# Ubiquitin-like modifier-activating enzyme ATG7 (B2RB57) in Homo sapiens

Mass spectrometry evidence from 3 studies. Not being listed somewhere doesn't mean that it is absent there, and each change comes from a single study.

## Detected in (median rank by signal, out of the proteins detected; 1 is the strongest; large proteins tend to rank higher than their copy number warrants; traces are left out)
- T24 cells: rank 1800 of 5700 (1 study)
- coronary artery smooth muscle cells: rank 2600 of 3800 (1 study)
- T2 cells: rank 3000 of 4700 (1 study)